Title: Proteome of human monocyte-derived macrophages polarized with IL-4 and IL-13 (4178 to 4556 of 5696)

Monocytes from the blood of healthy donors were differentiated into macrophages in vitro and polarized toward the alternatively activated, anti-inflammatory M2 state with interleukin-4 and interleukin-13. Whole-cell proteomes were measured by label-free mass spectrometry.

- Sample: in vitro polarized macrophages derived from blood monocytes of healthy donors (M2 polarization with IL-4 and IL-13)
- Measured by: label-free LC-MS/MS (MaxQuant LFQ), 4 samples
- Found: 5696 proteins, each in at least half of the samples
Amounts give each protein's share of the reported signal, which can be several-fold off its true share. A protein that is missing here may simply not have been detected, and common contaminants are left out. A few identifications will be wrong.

symbol	name	share (ppm)	found in
RAB33B	Ras-related protein Rab-33B	5.5	4/4
STBD1	Starch-binding domain-containing protein 1	5.5	4/4
PCYOX1L	Prenylcysteine oxidase 1-like	5.5	4/4
AHCTF1	Protein ELYS	5.5	4/4
RCHY1	RING finger and CHY zinc finger domain-containing protein 1	5.5	4/4
SCD	Stearoyl-CoA desaturase	5.5	4/4
POP1	Ribonucleases P/MRP protein subunit POP1	5.5	4/4
SQLE	Squalene monooxygenase	5.5	4/4
TACC3	Transforming acidic coiled-coil-containing protein 3	5.5	4/4
AKAP8L	A-kinase anchor protein 8-like	5.4	4/4
RBSN	Rabenosyn-5	5.4	4/4
PACS2	Phosphofurin acidic cluster sorting protein 2	5.4	4/4
ASCC2	Activating signal cointegrator 1 complex subunit 2	5.4	4/4
LAPTM5	Lysosomal-associated transmembrane protein 5	5.4	4/4
BLTP3B	Bridge-like lipid transfer protein family member 3B	5.4	4/4
PTPMT1	Phosphatidylglycerophosphatase and protein-tyrosine phosphatase 1	5.4	4/4
RNF214	RING finger protein 214	5.4	4/4
RNF220	E3 ubiquitin-protein ligase RNF220	5.4	4/4
WDR41	WD repeat-containing protein 41	5.4	4/4
COPS7B	COP9 signalosome complex subunit 7b	5.4	4/4
ABCC3	ATP-binding cassette sub-family C member 3	5.4	4/4
PNO1	RNA-binding protein PNO1	5.4	4/4
SLC35B2	Adenosine 3'-phospho 5'-phosphosulfate transporter 1	5.4	4/4
ERI3	ERI1 exoribonuclease 3	5.4	4/4
MRPS24	Small ribosomal subunit protein uS3m	5.4	4/4
KIF16B	Kinesin-like protein KIF16B	5.4	4/4
RMDN2	Regulator of microtubule dynamics protein 2	5.4	4/4
BET1	BET1 homolog	5.4	4/4
KXD1	KxDL motif-containing protein 1	5.4	4/4
DHRS11	Dehydrogenase/reductase SDR family member 11	5.4	4/4
RAF1	RAF proto-oncogene serine/threonine-protein kinase	5.4	4/4
EMC4	ER membrane protein complex subunit 4	5.3	4/4
USP25	Ubiquitin carboxyl-terminal hydrolase 25	5.3	4/4
MCAT	Malonyl-CoA-acyl carrier protein transacylase, mitochondrial	5.3	4/4
PUS1	Pseudouridylate synthase 1 homolog	5.3	4/4
HYCC1	Hyccin	5.3	4/4
DUS3L	tRNA-dihydrouridine(47) synthase [NAD(P)(+)]-like	5.3	4/4
NKIRAS2	NF-kappa-B inhibitor-interacting Ras-like protein 2	5.3	4/4
SCAF11	Protein SCAF11	5.3	4/4
NOC4L	Nucleolar complex protein 4 homolog	5.3	4/4
ARL11	ADP-ribosylation factor-like protein 11	5.3	4/4
NUDT4	Diphosphoinositol polyphosphate phosphohydrolase 2	5.3	4/4
B4GALT5	Beta-1,4-galactosyltransferase 5	5.3	4/4
CDC42SE2	CDC42 small effector protein 2	5.3	4/4
PPP4R2	Serine/threonine-protein phosphatase 4 regulatory subunit 2	5.3	4/4
NDUFAF1	Complex I intermediate-associated protein 30, mitochondrial	5.3	4/4
ITPK1	Inositol-tetrakisphosphate 1-kinase	5.2	4/4
SSH3	Protein phosphatase Slingshot homolog 3	5.2	4/4
CHKB	Choline/ethanolamine kinase	5.2	4/4
CCDC90B	Coiled-coil domain-containing protein 90B, mitochondrial	5.2	4/4
RAB30	Ras-related protein Rab-30	5.2	4/4
IDS	Iduronate 2-sulfatase	5.2	4/4
SLA	Src-like-adapter	5.2	4/4
PIH1D1	PIH1 domain-containing protein 1	5.2	4/4
HIKESHI	Protein Hikeshi	5.2	4/4
MRPL2	Large ribosomal subunit protein uL2m	5.2	4/4
RXRA/RXRG/RXRB	Retinoic acid receptor RXR-alpha	5.2	4/4
AGPAT2	1-acyl-sn-glycerol-3-phosphate acyltransferase beta	5.2	4/4
MOB2	MOB kinase activator 2	5.2	4/4
DMAC2L	ATP synthase subunit s, mitochondrial	5.2	4/4
QRSL1	Glutamyl-tRNA(Gln) amidotransferase subunit A, mitochondrial	5.2	4/4
ANKS1A	Ankyrin repeat and SAM domain-containing protein 1A	5.2	4/4
INTS5	Integrator complex subunit 5	5.2	4/4
TRAF3IP3	TRAF3-interacting JNK-activating modulator	5.2	4/4
ERAL1	GTPase Era, mitochondrial	5.1	4/4
SLC25A22	Mitochondrial glutamate carrier 1	5.1	4/4
GABPA	GA-binding protein alpha chain	5.1	4/4
DNTTIP2	Deoxynucleotidyltransferase terminal-interacting protein 2	5.1	4/4
SLC30A9	Proton-coupled zinc antiporter SLC30A9, mitochondrial	5.1	4/4
ALDH1L2	Mitochondrial 10-formyltetrahydrofolate dehydrogenase	5.1	4/4
FPGS	Folylpolyglutamate synthase, mitochondrial	5.1	4/4
ZC3H18	Zinc finger CCCH domain-containing protein 18	5.1	4/4
WDR13	WD repeat-containing protein 13	5.1	4/4
MRPS18A	Large ribosomal subunit protein mL66	5.1	4/4
PRPF38B	Pre-mRNA-splicing factor 38B	5.1	4/4
UTP15	U3 small nucleolar RNA-associated protein 15 homolog	5.1	4/4
ALDH5A1	Succinate-semialdehyde dehydrogenase, mitochondrial	5.1	4/4
SLC26A6	Solute carrier family 26 member 6	5.1	4/4
XPO5	Exportin-5	5.1	4/4
IFIT2	Interferon-induced protein with tetratricopeptide repeats 2	5.1	4/4
POLR2L	DNA-directed RNA polymerases I, II, and III subunit RPABC5	5	4/4
DRAP1	Dr1-associated corepressor	5	4/4
EXOSC6	Exosome complex component MTR3	5	4/4
CHCHD1	Small ribosomal subunit protein mS37	5	4/4
MRPS17	Small ribosomal subunit protein uS17m	5	4/4
ZNF330	Zinc finger protein 330	5	4/4
HGH1	Protein HGH1 homolog	5	4/4
RBM12B	RNA-binding protein 12B	5	4/4
GGPS1	Geranylgeranyl pyrophosphate synthase	5	4/4
LPGAT1	Acyl-CoA:lysophosphatidylglycerol acyltransferase 1	5	4/4
AKAP10	A-kinase anchor protein 10, mitochondrial	5	4/4
TNPO2	Transportin-2	5	4/4
GCSH	Glycine cleavage system H protein, mitochondrial	5	4/4
TXNL4A	Thioredoxin-like protein 4A	5	4/4
NANP	N-acylneuraminate-9-phosphatase	5	4/4
RASGRP4	RAS guanyl-releasing protein 4	5	4/4
JUNB	Transcription factor JunB	5	4/4
TMUB2	Transmembrane and ubiquitin-like domain-containing protein 2	5	4/4
AMFR	E3 ubiquitin-protein ligase AMFR	5	4/4
CCDC51	Mitochondrial potassium channel	5	4/4
STAU2	Double-stranded RNA-binding protein Staufen homolog 2	5	4/4
INPP4A	Inositol polyphosphate-4-phosphatase type I A	5	4/4
TIMM29	Mitochondrial import inner membrane translocase subunit Tim29	4.9	4/4
STAT5B	Signal transducer and activator of transcription 5B	4.9	3/4
TTC4	Tetratricopeptide repeat protein 4	4.9	4/4
ABHD17B	Alpha/beta hydrolase domain-containing protein 17B	4.9	4/4
TIMM23B/TIMM23	Mitochondrial import inner membrane translocase subunit Tim23B	4.9	4/4
IRF3	Interferon regulatory factor 3	4.9	4/4
ELP2	Elongator complex protein 2	4.9	4/4
TMEM9B	Transmembrane protein 9B	4.9	4/4
QTRT1	Queuine tRNA-ribosyltransferase catalytic subunit 1	4.9	4/4
DMD	Dystrophin	4.9	4/4
NBN	Nibrin	4.9	4/4
MARK3	MAP/microtubule affinity-regulating kinase 3	4.9	4/4
PEX16	Peroxisomal membrane protein PEX16	4.9	4/4
SELENOS	Selenoprotein S	4.9	4/4
INTS11	Integrator complex subunit 11	4.9	4/4
OSCAR	Osteoclast-associated immunoglobulin-like receptor	4.9	4/4
INTS13	Integrator complex subunit 13	4.9	4/4
TMEM167A	Protein kish-A	4.9	4/4
BST2	Bone marrow stromal antigen 2	4.9	4/4
BMS1	Ribosome biogenesis protein BMS1 homolog	4.9	4/4
RASAL3	RAS protein activator like-3	4.9	4/4
TRPM2	Transient receptor potential cation channel subfamily M member 2	4.9	4/4
DDX50	ATP-dependent RNA helicase DDX50	4.9	4/4
AFDN	Afadin	4.9	3/4
ARL2	ADP-ribosylation factor-like protein 2	4.9	4/4
LY96	Lymphocyte antigen 96	4.8	4/4
NOTCH2	Neurogenic locus notch homolog protein 2	4.8	4/4
CD300LF	CMRF35-like molecule 1	4.8	4/4
C6orf47	Uncharacterized protein C6orf47	4.8	4/4
SS18	Protein SSXT	4.8	4/4
KCTD10	BTB/POZ domain-containing adapter for CUL3-mediated RhoA degradation protein 3	4.8	4/4
SRR	Serine racemase	4.8	4/4
QPCTL	Glutaminyl-peptide cyclotransferase-like protein	4.8	4/4
BSDC1	BSD domain-containing protein 1	4.8	4/4
STARD3	StAR-related lipid transfer protein 3	4.7	4/4
FOXRED1	FAD-dependent oxidoreductase domain-containing protein 1	4.7	4/4
RNF2	E3 ubiquitin-protein ligase RING2	4.7	4/4
URI1	Unconventional prefoldin RPB5 interactor 1	4.7	4/4
MAP3K20	Mitogen-activated protein kinase kinase kinase 20	4.7	4/4
ARFRP1	ADP-ribosylation factor-related protein 1	4.7	4/4
RB1	Retinoblastoma-associated protein	4.7	4/4
TUT7	Terminal uridylyltransferase 7	4.7	4/4
SHKBP1	SH3KBP1-binding protein 1	4.7	4/4
NACC1	Nucleus accumbens-associated protein 1	4.7	4/4
BRAP	BRCA1-associated protein	4.7	4/4
INTS10	Integrator complex subunit 10	4.7	4/4
KCNJ5	G protein-activated inward rectifier potassium channel 4	4.7	4/4
MRPL40	Large ribosomal subunit protein mL40	4.7	4/4
DOHH	Deoxyhypusine hydroxylase	4.7	4/4
PSMG3	Proteasome assembly chaperone 3	4.7	4/4
RMND5A	E3 ubiquitin-protein transferase RMND5A	4.7	4/4
RIOX1	Ribosomal oxygenase 1	4.7	4/4
MTPAP	Poly(A) RNA polymerase, mitochondrial	4.7	4/4
AAGAB	Alpha- and gamma-adaptin-binding protein p34	4.7	4/4
MAN1A1	Mannosyl-oligosaccharide 1,2-alpha-mannosidase IA	4.7	4/4
PTAFR	Platelet-activating factor receptor	4.7	4/4
ITM2B	Integral membrane protein 2B	4.7	4/4
NPM3	Nucleoplasmin-3	4.7	4/4
AARSD1	Alanyl-tRNA editing protein Aarsd1	4.7	4/4
ASNS	Asparagine synthetase [glutamine-hydrolyzing]	4.7	4/4
FLVCR2	Choline/ethanolamine transporter FLVCR2	4.7	4/4
MARCKSL1	MARCKS-related protein	4.7	4/4
QRICH1	Transcriptional regulator QRICH1	4.6	4/4
EMP3	Epithelial membrane protein 3	4.6	4/4
AKAP11	A-kinase anchor protein 11	4.6	4/4
CXCL16	C-X-C motif chemokine 16	4.6	4/4
NF2	Merlin	4.6	4/4
SLC2A8	Solute carrier family 2, facilitated glucose transporter member 8	4.6	4/4
IBA57	Iron-sulfur cluster assembly factor IBA57, mitochondrial	4.6	4/4
UTP14A	U3 small nucleolar RNA-associated protein 14 homolog A	4.6	4/4
POLR1A	DNA-directed RNA polymerase I subunit RPA1	4.6	4/4
AP4B1	AP-4 complex subunit beta-1	4.6	4/4
ELOVL5	Very long chain fatty acid elongase 5	4.6	4/4
PCNT	Pericentrin	4.6	4/4
PPM1M	Protein phosphatase 1M	4.6	4/4
KEAP1	Kelch-like ECH-associated protein 1	4.6	4/4
BORCS5	BLOC-1-related complex subunit 5	4.6	4/4
MAK16	Protein MAK16 homolog	4.6	4/4
CNOT2	CCR4-NOT transcription complex subunit 2	4.6	4/4
TMUB1	Transmembrane and ubiquitin-like domain-containing protein 1	4.6	3/4
NMD3	60S ribosomal export protein NMD3	4.6	4/4
MRPS10	Small ribosomal subunit protein uS10m	4.6	4/4
RREB1	Ras-responsive element-binding protein 1	4.6	4/4
TMEM26	Transmembrane protein 26	4.6	4/4
INTS9	Integrator complex subunit 9	4.6	4/4
PIK3C2A	Phosphatidylinositol 4-phosphate 3-kinase C2 domain-containing subunit alpha	4.5	4/4
GPR137B	Integral membrane protein GPR137B	4.5	4/4
TCP11L1	T-complex protein 11-like protein 1	4.5	4/4
LTN1	E3 ubiquitin-protein ligase listerin	4.5	4/4
EXOSC4	Exosome complex component RRP41	4.5	4/4
TMEM65	Transmembrane protein 65	4.5	4/4
HDHD3	Haloacid dehalogenase-like hydrolase domain-containing protein 3	4.5	4/4
DPP8	Dipeptidyl peptidase 8	4.5	4/4
RNF167	E3 ubiquitin-protein ligase RNF167	4.5	4/4
RPTOR	Regulatory-associated protein of mTOR	4.5	4/4
RTN4IP1	NAD(P)H oxidoreductase RTN4IP1, mitochondrial	4.5	4/4
CREB1	Cyclic AMP-responsive element-binding protein 1	4.5	4/4
MRPL53	Large ribosomal subunit protein mL53	4.5	4/4
DPY19L1	Protein C-mannosyl-transferase DPY19L1	4.5	4/4
GGT1/GGT2P/GGT3P	Glutathione hydrolase 1 proenzyme	4.5	4/4
MSMO1	Methylsterol monooxygenase 1	4.5	4/4
POLR2J/POLR2J3/POLR2J2	DNA-directed RNA polymerase II subunit RPB11-a	4.5	4/4
RABEPK	Rab9 effector protein with kelch motifs	4.5	4/4
TPST2	Protein-tyrosine sulfotransferase 2	4.5	4/4
ZRANB2	Zinc finger Ran-binding domain-containing protein 2	4.5	4/4
VIRMA	Protein virilizer homolog	4.5	4/4
GFER	FAD-linked sulfhydryl oxidase ALR	4.5	4/4
SYNRG	Synergin gamma	4.5	4/4
BRAT1	Integrator complex assembly factor BRAT1	4.5	4/4
SIL1	Nucleotide exchange factor SIL1	4.5	4/4
SMIM12	Small integral membrane protein 12	4.5	4/4
NOL6	Nucleolar protein 6	4.4	4/4
FAS	Tumor necrosis factor receptor superfamily member 6	4.4	4/4
KIF4A/KIF3A/KIF6	Chromosome-associated kinesin KIF4A	4.4	4/4
OCRL	Inositol polyphosphate 5-phosphatase OCRL	4.4	4/4
CIB1	Calcium and integrin-binding protein 1	4.4	4/4
DAP	Death-associated protein 1	4.4	4/4
SCAF8	SR-related and CTD-associated factor 8	4.4	4/4
GPR108	Protein GPR108	4.4	4/4
JMJD6	Bifunctional arginine demethylase and lysyl-hydroxylase JMJD6	4.4	4/4
GBP4	Guanylate-binding protein 4	4.4	4/4
CORO2A	Coronin-2A	4.4	3/4
TFIP11	Tuftelin-interacting protein 11	4.4	4/4
KRR1	KRR1 small subunit processome component homolog	4.3	4/4
DNAJC9	DnaJ homolog subfamily C member 9	4.3	4/4
NKRF	NF-kappa-B-repressing factor	4.3	4/4
WDR47	WD repeat-containing protein 47	4.3	4/4
NLE1	Notchless protein homolog 1	4.3	3/4
NOP14	Nucleolar protein 14	4.3	4/4
RAMAC/RAMACL	RNA guanine-N7 methyltransferase activating subunit	4.3	4/4
RELCH	RAB11-binding protein RELCH	4.3	4/4
LZTR1	Leucine-zipper-like transcriptional regulator 1	4.3	3/4
GNA15	Guanine nucleotide-binding protein subunit alpha-15	4.3	4/4
BYSL	Bystin	4.3	4/4
FCHSD2	F-BAR and double SH3 domains protein 2	4.3	4/4
C9orf72	Guanine nucleotide exchange factor C9orf72	4.3	4/4
ARMC9	LisH domain-containing protein ARMC9	4.2	4/4
MAZ	Myc-associated zinc finger protein	4.2	4/4
USP3	Ubiquitin carboxyl-terminal hydrolase 3	4.2	3/4
BOD1L1	Biorientation of chromosomes in cell division protein 1-like 1	4.2	4/4
GDPGP1	GDP-D-glucose phosphorylase 1	4.2	4/4
RNF113A	E3 ubiquitin-protein ligase RNF113A	4.2	4/4
ATG12	Ubiquitin-like protein ATG12	4.2	4/4
AAAS	Aladin	4.2	4/4
SCO2	Protein SCO2 homolog, mitochondrial	4.2	4/4
ICMT	Protein-S-isoprenylcysteine O-methyltransferase	4.2	4/4
EGLN1	Egl nine homolog 1	4.2	4/4
MOCS3	Adenylyltransferase and sulfurtransferase MOCS3	4.2	4/4
CTNNAL1	Alpha-catulin	4.2	4/4
MTFP1	Mitochondrial fission process protein 1	4.2	4/4
NOL3	Nucleolar protein 3	4.2	4/4
ALG6	Dolichyl pyrophosphate Man9GlcNAc2 alpha-1,3-glucosyltransferase	4.2	4/4
CGAS	Cyclic GMP-AMP synthase	4.2	4/4
CNOT11	CCR4-NOT transcription complex subunit 11	4.2	4/4
NGLY1	Peptide-N(4)-(N-acetyl-beta-glucosaminyl)asparagine amidase	4.2	4/4
TMEM120A	Transmembrane protein 120A	4.2	4/4
CCM2	Cerebral cavernous malformations 2 protein	4.2	3/4
GGACT	Gamma-glutamylaminecyclotransferase	4.1	4/4
MTCL2	Microtubule cross-linking factor 2	4.1	4/4
JAK2	Tyrosine-protein kinase JAK2	4.1	4/4
DCUN1D3	DCN1-like protein 3	4.1	4/4
NELFE	Negative elongation factor E	4.1	4/4
SMIM20	Small integral membrane protein 20	4.1	4/4
DST	Dystonin	4.1	4/4
WDR45	WD repeat domain phosphoinositide-interacting protein 4	4.1	4/4
TRIM14	Tripartite motif-containing protein 14	4.1	4/4
LARP4	La-related protein 4	4.1	4/4
FBXW11/BTRC	F-box/WD repeat-containing protein 11	4.1	4/4
TBCC	Tubulin-specific chaperone C	4.1	4/4
TRMT2A	tRNA (uracil-5-)-methyltransferase homolog A	4.1	4/4
GMPR	GMP reductase 1	4.1	3/4
SLC38A9	Neutral amino acid transporter 9	4.1	4/4
YTHDC2	3'-5' RNA helicase YTHDC2	4.1	4/4
LIMK2	LIM domain kinase 2	4.1	4/4
FOCAD	Focadhesin	4.1	4/4
PEX3	Peroxisomal biogenesis factor 3	4.1	4/4
ZNF385A	Zinc finger protein 385A	4.1	3/4
NISCH	Nischarin	4.1	4/4
LRRC8A	Volume-regulated anion channel subunit LRRC8A	4	4/4
UBA52/UBC	Ubiquitin-ribosomal protein eL40 fusion protein	4	4/4
TPD52	Tumor protein D52	4	3/4
PDSS1	All trans-polyprenyl-diphosphate synthase PDSS1	4	3/4
DPAGT1	UDP-N-acetylglucosamine--dolichyl-phosphate N-acetylglucosaminephosphotransferase	4	4/4
CYBRD1	Plasma membrane ascorbate-dependent reductase CYBRD1	4	4/4
RAB38	Ras-related protein Rab-38	4	4/4
NOL9	Polynucleotide 5'-hydroxyl-kinase NOL9	4	4/4
RBM42	RNA-binding protein 42	4	4/4
EXOSC7	Exosome complex component RRP42	4	4/4
SLC25A25	Mitochondrial adenyl nucleotide antiporter SLC25A25	4	4/4
THBD	Thrombomodulin	4	4/4
UTP4	U3 small nucleolar RNA-associated protein 4 homolog	4	4/4
CCDC134	Coiled-coil domain-containing protein 134	4	4/4
DTX2	Probable E3 ubiquitin-protein ligase DTX2	4	3/4
HOMER2	Homer protein homolog 2	4	4/4
MEA1	Male-enhanced antigen 1	4	4/4
RMND1	Required for meiotic nuclear division protein 1 homolog	4	4/4
POLR2G	DNA-directed RNA polymerase II subunit RPB7	4	4/4
IRF2BP1	Interferon regulatory factor 2-binding protein 1	4	4/4
XRCC1	DNA repair protein XRCC1	4	4/4
VHL	von Hippel-Lindau disease tumor suppressor	3.9	4/4
NCOA7	Nuclear receptor coactivator 7	3.9	4/4
FTO	Alpha-ketoglutarate-dependent dioxygenase FTO	3.9	4/4
GSAP	Gamma-secretase-activating protein	3.9	4/4
TMA16	Translation machinery-associated protein 16	3.9	3/4
PAIP2	Polyadenylate-binding protein-interacting protein 2	3.9	4/4
WDR33	pre-mRNA 3' end processing protein WDR33	3.9	4/4
AP3M2	AP-3 complex subunit mu-2	3.9	4/4
LEPROT	Leptin receptor gene-related protein	3.9	4/4
SLC46A1	Proton-coupled folate transporter	3.9	4/4
MICAL2	[F-actin]-monooxygenase MICAL2	3.9	4/4
DNAH5	Dynein axonemal heavy chain 5	3.9	4/4
NRM	Nurim	3.9	4/4
ZFAND1	AN1-type zinc finger protein 1	3.9	4/4
NAA20	N-alpha-acetyltransferase 20	3.9	4/4
MEPCE	7SK snRNA methylphosphate capping enzyme	3.9	4/4
BORCS8	BLOC-1-related complex subunit 8	3.9	4/4
RAP2A	Ras-related protein Rap-2a	3.8	4/4
TAPT1	Transmembrane anterior posterior transformation protein 1 homolog	3.8	4/4
DNAJC17	DnaJ homolog subfamily C member 17	3.8	4/4
RALBP1	RalA-binding protein 1	3.8	4/4
CNNM4	Metal transporter CNNM4	3.8	4/4
S1PR2	Sphingosine 1-phosphate receptor 2	3.8	4/4
RCAN1	Calcipressin-1	3.8	4/4
MSTO1	Protein misato homolog 1	3.8	4/4
GTF2E2	Transcription initiation factor IIE subunit beta	3.8	4/4
MCM6	DNA replication licensing factor MCM6	3.8	4/4
WDR75	WD repeat-containing protein 75	3.8	4/4
SMYD5	Protein-lysine N-trimethyltransferase SMYD5	3.8	4/4
MGAT5	Alpha-1,6-mannosylglycoprotein 6-beta-N-acetylglucosaminyltransferase A	3.8	4/4
CTPS2	CTP synthase 2	3.8	4/4
ERCC2	General transcription and DNA repair factor IIH helicase subunit XPD	3.8	4/4
PQBP1	Polyglutamine-binding protein 1	3.7	4/4
STK25	Serine/threonine-protein kinase 25	3.7	4/4
SLC2A9	Solute carrier family 2, facilitated glucose transporter member 9	3.7	4/4
ZC3H12D	Probable ribonuclease ZC3H12D	3.7	4/4
TTC7B	Tetratricopeptide repeat protein 7B	3.7	4/4
PHACTR4	Phosphatase and actin regulator 4	3.7	4/4
CCL22	C-C motif chemokine 22	3.7	4/4
MCUR1	Mitochondrial calcium uniporter regulator 1	3.7	4/4
SPAG7	Sperm-associated antigen 7	3.7	4/4
MED15	Mediator of RNA polymerase II transcription subunit 15	3.7	4/4
ROMO1	Reactive oxygen species modulator 1	3.7	4/4
WDR46	WD repeat-containing protein 46	3.7	4/4
MRPL30	Large ribosomal subunit protein uL30m	3.7	4/4
AKAP17A	A-kinase anchor protein 17A	3.7	4/4
CFL2	Cofilin-2	3.7	4/4
CRELD1	Protein disulfide isomerase CRELD1	3.7	3/4
UBAC1	Ubiquitin-associated domain-containing protein 1	3.7	4/4
CCNY	Cyclin-Y	3.7	4/4
SHARPIN	Sharpin	3.7	4/4
UBL7	Ubiquitin-like protein 7	3.7	4/4
IL1RAP	Interleukin-1 receptor accessory protein	3.7	4/4
CCDC9B	Coiled-coil domain-containing protein 9B	3.7	4/4
RPS19BP1	Active regulator of SIRT1	3.6	4/4
MAN1A2	Mannosyl-oligosaccharide 1,2-alpha-mannosidase IB	3.6	4/4
RASAL1	RasGAP-activating-like protein 1	3.6	4/4
VMP1	Vacuole membrane protein 1	3.6	4/4
C2	Complement C2	3.6	4/4
TPCN2	Two pore channel protein 2	3.6	4/4
ZFAND6	AN1-type zinc finger protein 6	3.6	4/4
COG8	Conserved oligomeric Golgi complex subunit 8	3.6	4/4
DHX57	Putative ATP-dependent RNA helicase DHX57	3.6	4/4
MTFR1L	Mitochondrial fission regulator 1-like	3.6	4/4
DYM	Dymeclin	3.6	4/4
HECTD4	Probable E3 ubiquitin-protein ligase HECTD4	3.6	4/4
GXYLT1	Glucoside xylosyltransferase 1	3.6	4/4
ZNF384/ZNF362	Zinc finger protein 384	3.6	4/4
DDX28	Probable ATP-dependent RNA helicase DDX28	3.6	4/4
UPF3B	Regulator of nonsense transcripts 3B	3.6	4/4
TVP23C/TVP23B	Golgi apparatus membrane protein TVP23 homolog C	3.6	4/4
XIAP	E3 ubiquitin-protein ligase XIAP	3.6	4/4
ATE1	Arginyl-tRNA--protein transferase 1	3.6	4/4
TSR2	Pre-rRNA-processing protein TSR2 homolog	3.6	4/4
CHST13	Carbohydrate sulfotransferase 13	3.5	4/4
FASTKD5	FAST kinase domain-containing protein 5, mitochondrial	3.5	4/4
CTNNBIP1	Beta-catenin-interacting protein 1	3.5	3/4
SMPD4	Sphingomyelin phosphodiesterase 4	3.5	4/4